PF3D7_1324600 Uncharacterized protein, Plasmodium falciparum [Q8IE71]

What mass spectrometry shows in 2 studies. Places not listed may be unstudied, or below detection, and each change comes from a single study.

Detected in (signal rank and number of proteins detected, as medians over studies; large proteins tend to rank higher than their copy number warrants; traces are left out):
- stage V gametocytes	rank 970 of 2300 (1 study)
- gametocytes	rank 1400 of 4300 (1 study)
- cultured cells	rank 1400 of 4100 (1 study)

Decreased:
- GD1 knockout vs wild type, day 3 — Plasmodium falciparum gametocytes in cultured human red blood cells — 1.6× (n=5)
- GD1 knockout vs wild type, day 5 — Plasmodium falciparum gametocytes in cultured human red blood cells — 2.8× (n=5)